# Pre-mRNA-splicing factor ATP-dependent RNA helicase DHX16 (DHX16), Homo sapiens (entries 1 to 226 of 680)

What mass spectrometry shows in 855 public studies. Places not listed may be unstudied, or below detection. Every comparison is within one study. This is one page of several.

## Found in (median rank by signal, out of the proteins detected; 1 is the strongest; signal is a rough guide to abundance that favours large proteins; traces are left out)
• iPSC-derived midbrain progenitor cells | no. 240 of 6700 (1 study)
• CHME3 cells | no. 430 of 3800 (1 study)
• TIG-3 cells | no. 690 of 6700 (1 study)
• BT-20 cells | no. 780 of 8100 (1 study)
• NALM-6 cells | no. 830 of 8100 (1 study)
• Flp-In T-REx 293 cells | no. 850 of 8300 (1 study)
• embryoid bodies | no. 800 of 7200 (1 study)
• MDA-MB-231-LM2 cells | no. 740 of 5600 (1 study)
• U1 cells (Homo sapiens with Human immunodeficiency virus 1) | no. 810 of 6400 (1 study)
• CHP-212 cells | no. 470 of 1900 (1 study)
• CD4+ T cells | no. 980 of 7700 (3 studies, 860 to 2300)
• MUTZ-3 cells | no. 720 of 4200 (1 study)
• SCC13 cells | no. 750 of 4400 (1 study)
• A375R cells | no. 860 of 5600 (1 study)
• LM2 cells | no. 990 of 7400 (1 study)
• 1BR3-hTERT cells | no. 990 of 7400 (1 study)
• MOLT-4 cells | no. 910 of 5600 (2 studies, 600 to 1200)
• HaCaT cells (Homo sapiens with Human alphaherpesvirus 1) | no. 930 of 5800 (1 study)
• cervical squamous cell carcinoma cells | no. 990 of 6300 (1 study)
• D283 Med cells | no. 1300 of 9600 (1 study)
• KBM-7 cells | no. 1100 of 7500 (1 study)
• NCI-H1568 cells | no. 1200 of 7200 (1 study)
• SNU-423 cells | no. 1100 of 6600 (1 study)
• MDA-MB-435 cells | no. 620 of 2000 (1 study)
• cultured breast cell line | no. 1200 of 6900 (1 study)
• LNCaP AI cells | no. 1200 of 6700 (1 study)
• A673 cells | no. 1100 of 5900 (2 studies, 990 to 1200)
• OCI-Ly1 cells | no. 1300 of 7900 (1 study)
• Hep3B2.1-7 cells | no. 1200 of 6600 (1 study)
• A549 cells (Homo sapiens with Simian adenovirus Y25 with Severe acute respiratory syndrome coronavirus 2) | no. 1200 of 6400 (1 study)
• TEX cells | no. 1200 of 6800 (1 study)
• 293T cells (Homo sapiens with Severe acute respiratory syndrome coronavirus 2) | no. 1400 of 7600 (1 study)
• Burkitt lymphoma tumor | no. 1100 of 4900 (1 study)
• prostate cancer cells | no. 1300 of 7100 (3 studies, 1200 to 3700)
• 293T cells | no. 1400 of 7600 (1 study)
• SEM cells | no. 1400 of 8100 (1 study)
• Jurkat cells | no. 1300 of 6300 (16 studies, middle half 1100 to 1800)
• cultured cancer cells | no. 1500 of 8300 (1 study)
• T-ALL cells | no. 1400 of 7500 (1 study)
• AC16 cells | no. 1300 of 6500 (2 studies, 1300 to 1400)
• OMM2.5 cells | no. 980 of 3400 (1 study)
• Patu-T cells | no. 890 of 2800 (1 study)
• A549-ACE2 cells (Homo sapiens with Severe acute respiratory syndrome-related coronavirus) | no. 1300 of 5700 (1 study)
• HT-1080 cells | no. 1300 of 6200 (4 studies, 1200 to 2600)
• glioblastoma stem cells | no. 1000 of 3400 (1 study)
• foreskin fibroblasts | no. 1500 of 7200 (1 study)
• UT-7 cells | no. 1300 of 5900 (1 study)
• DAOY cells | no. 1300 of 5900 (2 studies, 1300 to 1400)
• HEK293 Flp-In cells | no. 1600 of 8400 (1 study)
• SNU-C5 cells (Homo sapiens with Escherichia coli) | no. 1700 of 9100 (1 study)
• fibroblasts (Homo sapiens with Murine respirovirus) | no. 1500 of 7300 (1 study)
• THP-1 macrophages (Homo sapiens with Vaccinia virus) | no. 1500 of 7200 (1 study)
• BT-549 cells | no. 1500 of 7000 (3 studies, 1300 to 1800)
• HL-60 cells | no. 1300 of 5400 (5 studies, 580 to 1800)
• Hs 578T cells | no. 1400 of 5600 (2 studies, 1300 to 1400)
• fibroblasts (Homo sapiens with Human betaherpesvirus 5) | no. 1500 of 6900 (1 study)
• SNU-C5 cells | no. 1600 of 8000 (1 study)
• SU.86.86 cells | no. 1600 of 7900 (1 study)
• iPSC-derived neural cells | no. 1700 of 8300 (1 study)
• GP2d cells | no. 1500 of 6200 (1 study)
• A549-ACE2 cells | no. 1400 of 5700 (3 studies, 1100 to 1800)
• ML-2 cells | no. 1400 of 5800 (1 study)
• MEL202 R625G-DEG cells | no. 1700 of 7900 (1 study)
• A431 cells | no. 1700 of 7900 (3 studies, 1600 to 1900)
• RKO cells | no. 1400 of 5600 (8 studies, middle half 1200 to 1600)
• KYSE-270 cells | no. 1800 of 8300 (1 study)
• Huh7 cells (Homo sapiens with SARS coronavirus) | no. 1600 of 6500 (1 study)
• MM6 cells | no. 1500 of 5900 (1 study)
• A549-ACE2 cells (Homo sapiens with Severe acute respiratory syndrome coronavirus 2) | no. 1500 of 5700 (3 studies, 1300 to 1800)
• 92-1 cells | no. 1100 of 2900 (1 study)
• LM3 cells | no. 1400 of 5300 (1 study)
• EA.hy926 cells | no. 1700 of 7900 (2 studies, 1700 to 1800)
• VL-17A cells | no. 1500 of 6100 (1 study)
• ovarian clear cell carcinoma cells | no. 1500 of 6100 (1 study)
• Calu-3 cells (Homo sapiens with Severe acute respiratory syndrome coronavirus 2) | no. 1700 of 7400 (3 studies, 1300 to 2300)
• hCMEC/D3 cells | no. 1500 of 5500 (2 studies, 1400 to 1500)
• PL-21 cells | no. 1500 of 5700 (1 study)
• OVCAR-8 cells | no. 1600 of 6300 (2 studies, 990 to 2200)
• EOL-1 cells | no. 1600 of 5900 (1 study)
• COR-L24 cells | no. 1900 of 8500 (1 study)
• RC-K8 cells | no. 1800 of 7800 (1 study)
• MDA-MB-468 cells | no. 1500 of 5600 (5 studies, 300 to 2000)
• LX-2 cells | no. 1700 of 7300 (2 studies, 1500 to 2000)
• MFM223 and MDA-MB-231 cells | no. 1700 of 6900 (1 study)
• OE33 cells | no. 1500 of 5500 (1 study)
• RS4;11 cells | no. 1600 of 5800 (1 study)
• MD55A3 cells | no. 1800 of 7700 (1 study)
• SW1990 cells | no. 1700 of 7000 (1 study)
• MAST109 cells | no. 1900 of 8700 (1 study)
• tumor | no. 1600 of 6200 (1 study)
• SW480 and SW620 cells | no. 1300 of 3700 (1 study)
• HCT-15 cells | no. 1500 of 5400 (1 study)
• SW620 cells | no. 1700 of 6700 (4 studies, 1100 to 2300)
• KG-1 cells | no. 1600 of 6000 (1 study)
• SUM159PT cells | no. 1600 of 5600 (5 studies, 780 to 2400)
• HEL cells | no. 1600 of 5500 (1 study)
• SKM-1 cells | no. 1700 of 6000 (1 study)
• HMC3 cells | no. 1900 of 8100 (2 studies, 1200 to 2600)
• OV81.2 cells | no. 1800 of 7200 (1 study)
• JHOC-5 cells | no. 1800 of 6900 (2 studies, 1600 to 1900)
• PLB-985 cells | no. 1700 of 5900 (1 study)
• Flp-In 293 cells | no. 1900 of 7700 (1 study)
• MIA PaCa-2 cells | no. 1700 of 6100 (8 studies, middle half 1400 to 2400)
• Mono-Mac-6 cells | no. 1700 of 6000 (1 study)
• VM-Cub-1 cells | no. 1100 of 2400 (1 study)
• T-REx-293 cells | no. 1800 of 7100 (2 studies, 1300 to 2300)
• HAP1 cells | no. 1800 of 7100 (11 studies, middle half 1600 to 1900)
• A1847 cells | no. 1400 of 4400 (1 study)
• fibroblasts | no. 1900 of 7300 (3 studies, 1500 to 2500)
• RMG-1 cells | no. 1100 of 2500 (1 study)
• MRC-5 cells (Homo sapiens with Simian adenovirus Y25 with Severe acute respiratory syndrome coronavirus 2) | no. 1700 of 5900 (1 study)
• 1321N1 cells | no. 2300 of 11000 (1 study)
• NCI-H929 cells | no. 2000 of 8500 (1 study)
• SET-2 cells | no. 1700 of 5900 (1 study)
• Huh7 cells (Homo sapiens with MERS coronavirus) | no. 1800 of 6900 (1 study)
• MCF10A cells | no. 1900 of 7200 (5 studies, 890 to 4200)
• fibroblasts (Homo sapiens with human cytomegalovirus) | no. 1800 of 6600 (1 study)
• HEK293T cells | no. 1700 of 5400 (43 studies, middle half 1300 to 1900)
• glioblastoma cells | no. 1900 of 7200 (3 studies, 1400 to 3700)
• SW1463 cells | no. 2100 of 8600 (1 study)
• Mast97 cells | no. 2100 of 8700 (1 study)
• U937 cells | no. 1700 of 5400 (6 studies, 840 to 2500)
• KCNR cells | no. 2100 of 8700 (1 study)
• Calu-3 cells | no. 2000 of 7400 (2 studies, 1700 to 2300)
• cultured adipocytes | no. 1800 of 6000 (1 study)
• iPSC-derived cardiomyocytes | no. 1800 of 6500 (3 studies, 1800 to 3600)
• embryonic stem cells | no. 1900 of 7200 (5 studies, 1200 to 3600)
• A431/CCKBR cells | no. 1400 of 3500 (1 study)
• low-grade serous ovarian cancer cells | no. 1300 of 3400 (1 study)
• T24 cells | no. 1700 of 5700 (3 studies, 1500 to 3300)
• ME-1 cells | no. 1700 of 5800 (1 study)
• SIG-M5 cells | no. 1800 of 5800 (1 study)
• glioma stem cells | no. 1900 of 7000 (3 studies, 1600 to 2800)
• Expi293F cells | no. 1300 of 3400 (1 study)
• AC16 cells (Homo sapiens with Severe acute respiratory syndrome coronavirus 2) | no. 1500 of 4400 (1 study)
• T47D cells | no. 1700 of 5200 (6 studies, 790 to 2600)
• gingival fibroblasts (Homo sapiens with Human alphaherpesvirus 1) | no. 1700 of 5200 (1 study)
• JJN-3 cells | no. 2100 of 8400 (1 study)
• pancreatic neuroendocrine neoplasm | no. 1900 of 7000 (1 study)
• GAMG cells | no. 1900 of 7000 (2 studies)
• skeletal muscle | no. 1700 of 5100 (1 study)
• BJ-5ta cells | no. 1900 of 6400 (1 study)
• HFFF2 cells (Homo sapiens with Human betaherpesvirus 5) | no. 1900 of 6800 (1 study)
• HCT116 cells | no. 1800 of 5700 (28 studies, middle half 1500 to 2000)
• SCaBER cells | no. 1700 of 5400 (1 study)
• Panc 10.05 cells | no. 1700 of 5500 (1 study)
• UM-UC-3 cells | no. 1500 of 4100 (2 studies, 1300 to 1700)
• OCI-AML5 cells | no. 1800 of 5900 (1 study)
• Huh7 cells (Homo sapiens with Severe acute respiratory syndrome coronavirus 2) | no. 1800 of 5900 (2 studies, 1600 to 2000)
• SKOV3-IP1 cells | no. 1900 of 6300 (1 study)
• urothelial tumoroids | no. 1500 of 3800 (1 study)
• SH-SY5Y cells | no. 2100 of 7500 (11 studies, middle half 1300 to 2800)
• A549 cells (Homo sapiens with Human adenovirus C serotype 5) | no. 1800 of 5600 (1 study)
• mammary xenograft tumor (Homo sapiens with Mus musculus) | no. 2100 of 8100 (1 study)
• PANC-1 and stellate cell co-culture | no. 1100 of 2200 (1 study)
• N/TERT-1 keratinocytes | no. 2000 of 6900 (1 study)
• HEK293 cells | no. 1800 of 6000 (43 studies, middle half 1500 to 2200)
• iPSC-derived neuronal cells | no. 2100 of 7600 (1 study)
• HEL92.1.7 cells | no. 1800 of 5800 (1 study)
• HaCaT cells | no. 2200 of 8400 (3 studies, 960 to 2800)
• 22Rv1 cells | no. 1800 of 5600 (6 studies, 1000 to 3000)
• THP-1 macrophages | no. 1900 of 6300 (2 studies, 1400 to 2400)
• A375 cells | no. 1900 of 6000 (12 studies, middle half 1300 to 2300)
• triple-negative breast cancer cells | no. 1200 of 2300 (1 study)
• U2OS cells | no. 1900 of 5900 (16 studies, middle half 1500 to 2400)
• CaOV3 cells | no. 1700 of 5000 (1 study)
• THP-1 cells | no. 1900 of 5900 (12 studies, middle half 1600 to 2700)
• bronchial epithelial cells (Homo sapiens with Severe acute respiratory syndrome coronavirus 2) | no. 1800 of 5400 (1 study)
• H1299 cells | no. 2100 of 7300 (3 studies, 2100 to 2900)
• C-28/I2 cells | no. 1500 of 3800 (1 study)
• bladder cancer cell lines | no. 1700 of 4900 (1 study)
• cancer cell lines | no. 2100 of 6900 (2 studies, 1700 to 2400)
• NB4 cells | no. 1700 of 4900 (2 studies, 1500 to 1900)
• peripheral blood AML blasts | no. 1800 of 5500 (1 study)
• HUVEC-CS cells | no. 1900 of 5900 (1 study)
• luminal progenitor cells | no. 1900 of 5800 (1 study)
• WaGa cells (Homo sapiens with Merkel cell polyomavirus) | no. 1600 of 4200 (1 study)
• K562 cells | no. 1900 of 6100 (21 studies, middle half 1300 to 2200)
• gastric cancer cell lines | no. 2200 of 7500 (1 study)
• induced pluripotent stem cells | no. 2200 of 7700 (15 studies, middle half 2000 to 2700)
• SUIT-2.028 cells | no. 1000 of 1700 (1 study)
• MCF-7 cells | no. 1800 of 5200 (26 studies, middle half 1400 to 2400)
• MOLM-13 cells | no. 1900 of 5800 (3 studies, 1700 to 2700)
• JeKo-1 cells | no. 1900 of 5500 (1 study)
• SD-1 cells | no. 1900 of 5700 (1 study)
• intermediate monocytes | no. 1600 of 4100 (1 study)
• SiHa cells (Homo sapiens with Human papillomavirus type 16) | no. 1600 of 3900 (1 study)
• lung | no. 2400 of 8800 (3 studies, 2100 to 3000)
• A2780 cells | no. 2200 of 7300 (3 studies, 1800 to 2300)
• SK-MEL-28 cells | no. 2700 of 11000 (1 study)
• DU145 cells | no. 2000 of 6200 (2 studies, 2000 to 2100)
• TT cells | no. 2300 of 8100 (1 study)
• medulloblastoma tumor | no. 2300 of 8300 (1 study)
• lung tumor | no. 2000 of 5900 (2 studies, 880 to 3100)
• QBI-293 cells | no. 2200 of 7000 (1 study)
• N/TERT keratinocytes | no. 1800 of 4700 (1 study)
• NCI-H1975 cells | no. 2300 of 7900 (1 study)
• MDA-MB-231 cells | no. 1800 of 4900 (30 studies, middle half 1400 to 2400)
• SK-MEL-147 cells | no. 2300 of 8000 (1 study)
• LS180 cells | no. 2700 of 11000 (1 study)
• Ewing sarcoma cells | no. 2200 of 7300 (1 study)
• U-87 MG cells | no. 2200 of 7400 (3 studies, 1400 to 2500)
• bronchial epithelial cells (Homo sapiens with Severe acute respiratory syndrome-related coronavirus) | no. 1900 of 5400 (1 study)
• HPAC cells | no. 2100 of 6100 (1 study)
• KG-1a cells | no. 2000 of 6000 (1 study)
• NCI-H660 cells | no. 2600 of 9500 (1 study)
• Huh1 cells | no. 2000 of 5900 (2 studies, 1300 to 2800)
• Ishikawa cells | no. 1900 of 5400 (2 studies, 1200 to 2600)
• midbrain organoids | no. 2100 of 6300 (1 study)
• BT-474 cells | no. 2000 of 5800 (4 studies, 1100 to 3000)
• ES-2 cells | no. 1800 of 4800 (1 study)
• SK-MEL-2 cells | no. 2200 of 6600 (1 study)
• SK-N-BE(2) cells (Homo sapiens with Human alphaherpesvirus 3) | no. 2000 of 5600 (1 study)
• U251 cells | no. 2200 of 6600 (2 studies, 1900 to 2500)
• medulloblastoma | no. 2300 of 7700 (2 studies, 2300 to 2400)
• Panc-1 cells | no. 2100 of 6200 (6 studies, 1300 to 3400)
• GSC456 glioblastoma stem cells | no. 2200 of 7000 (1 study)
• HFFF-TERT fibroblasts (Homo sapiens with Vaccinia virus) | no. 2200 of 6900 (2 studies, 1900 to 2600)
• SeAx cells | no. 1600 of 3500 (1 study)
• Huh7 cells | no. 2300 of 7400 (9 studies, middle half 2000 to 2700)
• HFFF-TERT fibroblasts | no. 2300 of 6900 (2 studies, 1900 to 2600)
• A549-hACE2 cells (Homo sapiens with Severe acute respiratory syndrome coronavirus 2) | no. 2200 of 6700 (1 study)
• interventricular septum | no. 2000 of 5400 (1 study)
• PC-3 and PC-3M cells | no. 1400 of 2600 (1 study)
• OCI-AML2 cells | no. 2000 of 5200 (2 studies, 1600 to 2400)
• breast | no. 2200 of 6600 (2 studies, 1900 to 2500)